# Pseudomonas aeruginosa ispH – 4-hydroxy-3-methylbut-2-enyl diphosphate reductase

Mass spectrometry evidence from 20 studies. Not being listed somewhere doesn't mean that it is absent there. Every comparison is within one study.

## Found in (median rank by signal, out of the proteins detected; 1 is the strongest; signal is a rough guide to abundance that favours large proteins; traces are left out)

pellicle biofilm: no. 730 of 1800 (1 study)
cultured cells (Pseudomonas aeruginosa with Pseudomonas phage phiKZ): no. 1000 of 3000 (2 studies, 980 to 1100)
cultured cells: no. 1000 of 2700 (18 studies, middle half 950 to 1200)
cultured cells (Pseudomonas aeruginosa with Pseudomonas phage WCHPA-P1): no. 1300 of 3400 (1 study)
intracellular in epithelial cells (Pseudomonas aeruginosa with Homo sapiens): no. 2200 of 4200 (1 study)

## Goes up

Pseudomonas aeruginosa cultured in LB medium to early stationary phase | oxaborole-resistant mutant 10 vs wild type | 1.5x (n=4)

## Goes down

Pseudomonas aeruginosa clinical isolate LESB58 grown in cation-adjusted Mueller-Hinton broth | hydrogen peroxide (2 h) vs untreated 2 h control | 1.7x (n=4)
Pseudomonas aeruginosa clinical isolate LESB58 grown in cation-adjusted Mueller-Hinton broth | carbenicillin (4 h) vs untreated 4 h control | 2.1x (n=4)